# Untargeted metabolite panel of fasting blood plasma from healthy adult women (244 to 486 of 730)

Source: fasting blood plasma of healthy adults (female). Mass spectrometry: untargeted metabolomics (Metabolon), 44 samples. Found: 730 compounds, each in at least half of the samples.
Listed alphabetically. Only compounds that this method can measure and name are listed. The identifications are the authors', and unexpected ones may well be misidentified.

name,seen_in
delta-Tocopherol,24/44
Deoxycarnitine,44/44
Deoxycholic acid,44/44
DG 16:0_18:1 (tentative),44/44
DG 16:0_18:2 (tentative),44/44
DG 16:0_20:4 (tentative),42/44
DG 16:1_18:2 (tentative),38/44
DG 16:1_20:4 (tentative),42/44
DG 18:0/20:4 (tentative),44/44
DG 18:0_18:2 (tentative),44/44
DG 18:1_18:1 (tentative),44/44
DG 18:1_18:2,44/44
DG 18:1_18:3 (tentative),38/44
DG 18:1_20:4 (tentative),44/44
DG 18:2_18:2 (tentative),44/44
DG 18:2_18:3 (tentative),44/44
DG 18:2_20:4 (tentative),44/44
DG 18:2_22:6 (tentative),44/44
DG 34:3 (tentative),42/44
DHA,44/44
DHEA sulfate,44/44
Dihomo-linolenoylcholine,41/44
Dihydroferulic acid,31/44
Dihydroorotic acid,44/44
Dihydrothymine,44/44
Dimethyl sulfone,42/44
Dimethylglycine,44/44
Docosahexaenoylcholine,42/44
Docosanedioic acid,44/44
Dodecanedioic acid,44/44
Dopamine 3-O-sulfate,44/44
Dopamine 4-sulfate,22/44
Ectoine,38/44
Eicosanedioic acid,44/44
EPA,44/44
Epiandrosterone sulfate,44/44
Ergothioneine,44/44
Erythritol,44/44
Erythronic acid (tentative),44/44
Estrone sulfate,28/44
Ethylmalonic acid,44/44
Etiocholanolone glucuronide,44/44
Eugenol sulfate,29/44
FA 10:0,44/44
FA 11:1,44/44
FA 12:0,44/44
FA 12:1,44/44
FA 14:1,44/44
FA 17:0,44/44
FA 17:1,44/44
FA 18:3,44/44
FA 19:1,44/44
FA 20:0,44/44
FA 20:1,44/44
FA 20:2,44/44
FA 20:3,44/44
FA 22:1,44/44
FA 22:2,44/44
FA 22:3,33/44
FA 22:3 (tentative),31/44
FA 22:4,44/44
FA 22:5,44/44
FA 6:0,40/44
FA 8:0,44/44
FAD,33/44
Fructose,44/44
Fumaric acid,44/44
Galactitol,44/44
Galactonic acid,28/44
gamma-Carboxyglutamic acid,44/44
gamma-CEHC,44/44
gamma-CEHC glucuronide (tentative),27/44
gamma-Glutamyl-2-aminobutyric acid,33/44
gamma-Glutamyl-epsilon-lysine,44/44
gamma-Glutamylalanine,44/44
gamma-Glutamylglutamic acid,44/44
gamma-Glutamylglutamine,44/44
gamma-Glutamylglycine,44/44
gamma-Glutamylhistidine,44/44
gamma-Glutamylisoleucine (tentative),44/44
gamma-Glutamylleucine,44/44
gamma-Glutamyllysine,44/44
gamma-Glutamylmethionine,44/44
gamma-Glutamylphenylalanine,44/44
gamma-Glutamylthreonine,44/44
gamma-Glutamyltryptophan,44/44
gamma-Glutamyltyrosine,44/44
gamma-Glutamylvaline,44/44
gamma-Tocopherol or beta-Tocopherol,44/44
Gentisic acid,44/44
Gluconic acid,44/44
Glucose,44/44
Glucuronic acid,44/44
Glutamic acid,44/44
Glutamic acid 5-methyl ester,44/44
Glutamine,44/44
Glutaric acid,44/44
Glyceric acid,44/44
Glycerol,44/44
Glycerol 3-phosphate,44/44
Glycerophosphocholine,44/44
Glycerophosphoethanolamine,44/44
Glycerophosphoglycerol,24/44
Glycerophosphoinositol (tentative),44/44
Glycine,44/44
Glycochenodeoxycholic acid,44/44
Glycochenodeoxycholic acid glucuronide,44/44
Glycochenodeoxycholic acid sulfate,44/44
Glycocholenic acid sulfate (tentative),44/44
Glycocholic acid,44/44
Glycodeoxycholic acid,43/44
Glycodeoxycholic acid sulfate,42/44
Glycohyocholic acid,38/44
Glycolithocholic acid,35/44
Glycolithocholic acid sulfate (tentative),44/44
Glycoursodeoxycholic acid,44/44
Guanidoacetic acid,44/44
Guanosine,23/44
Gulonic acid (tentative),42/44
Heme,37/44
Hexadecanedioic acid,44/44
Hexanoylglutamine,44/44
Hexanoylglycine,30/44
HexCer 16:1;O2/24:1 or HexCer 18:1;O2/22:1 (tentative),44/44
HexCer 18:1;O2/16:0,44/44
HexCer 18:1;O2/18:0,44/44
HexCer 18:1;O2/23:1 or HexCer 17:1;O2/24:1 (tentative),44/44
HexCer 18:1;O2/24:1 (tentative),44/44
HexCer 18:2;O2/22:0 (tentative),44/44
Hippuric acid,44/44
Histidine,44/44
Homoarginine,44/44
Homocitrulline,42/44
Homostachydrine (tentative),44/44
Hydantoin-5-propionic acid,37/44
Hydroquinone sulfate,42/44
Hyocholic acid,32/44
Hypotaurine,44/44
Hypoxanthine,44/44
Imidazoleacetic acid,30/44
Imidazolelactic acid,44/44
Imidazolepropionic acid,44/44
Iminodiacetic acid,44/44
IMP,39/44
Indole-3-carboxylic acid,44/44
Indoleacetic acid,44/44
Indoleacetylglutamine,34/44
Indolelactic acid,44/44
Indolepropionic acid,44/44
Indoxyl sulfate,44/44
Inosine,44/44
Isobutyrylglycine,29/44
Isoleucine,44/44
Isoleucylglycine,22/44
Isovaleric acid,39/44
Isovalerylglycine,40/44
Kynurenic acid,44/44
Kynurenine,44/44
LacCer 18:1;O2/16:0,44/44
LacCer 18:1;O2/24:1 (tentative),44/44
Lactic acid,44/44
Lanthionine,44/44
Leucine,44/44
Leucylglycine,25/44
Linoleamide,44/44
Linoleic acid,44/44
Linoleoyl ethanolamide,41/44
Linoleoylcholine (tentative),44/44
LPA 18:2 (tentative),35/44
LPC 16:0,44/44
LPC 16:0 (tentative),44/44
LPC 16:1 (tentative),44/44
LPC 18:0,44/44
LPC 18:1,44/44
LPC 18:2,44/44
LPC 18:3 (tentative),44/44
LPC 20:4 (tentative),44/44
LPC 24:0,34/44
LPC P-16:0 (tentative),44/44
LPE 16:0,44/44
LPE 18:0,44/44
LPE 18:0 (tentative),44/44
LPE 18:1,44/44
LPE 18:2 (tentative),44/44
LPE 18:3 (tentative),42/44
LPE 20:4 (tentative),44/44
LPE P-16:0 (tentative),44/44
LPE P-18:0 (tentative),44/44
LPE P-18:1 (tentative),44/44
LPG 16:0 (tentative),31/44
LPG 18:1 (tentative),41/44
LPG 18:2 (tentative),42/44
LPI 16:0,32/44
LPI 18:0,44/44
LPI 18:1 (tentative),44/44
LPI 18:2 (tentative),44/44
LPI 20:4 (tentative),44/44
LPS 18:0 (tentative),28/44
Lysine,44/44
Maleic acid,44/44
Malic acid,44/44
Maltose,36/44
Maltotetraose,25/44
Maltotriose,40/44
Mannitol or Sorbitol,44/44
Mannose,44/44
Mead acid,44/44
Methionine,44/44
Methionine sulfone,44/44
Methionine sulfoxide,44/44
Methyl 4-hydroxybenzoate sulfate,42/44
Methyl glucopyranoside,42/44
Methyl indole-3-acetate,39/44
Methylmalonic acid,31/44
Methylsuccinic acid,44/44
MG 16:0,41/44
MG 18:1,44/44
MG 18:2,44/44
MG 20:4,33/44
myo-Inositol,44/44
Myristic acid,44/44
N-Acetyl-1-methylhistidine (tentative),44/44
N-Acetyl-3-methylhistidine (tentative),24/44
N-Acetyl-beta-alanine,44/44
N-Acetyl-S-allylcysteine,22/44
N-Acetylalanine,44/44
N-Acetylalliin,39/44
N-Acetylarginine,44/44
N-Acetylaspartic acid,44/44
N-Acetylaspartylglutamic acid,44/44
N-Acetylcadaverine,39/44
N-Acetylcarnosine,44/44
N-Acetylcitrulline,37/44
N-Acetylglucosamine or N-Acetylgalactosamine,44/44
N-Acetylglucosaminylasparagine,40/44
N-Acetylglutamic acid,44/44
N-Acetylglutamine,44/44
N-Acetylglycine,44/44
N-Acetylhistidine,44/44
N-Acetylisoleucine,44/44
N-Acetylkynurenine,40/44
N-Acetylleucine,44/44
N-Acetylmethionine,44/44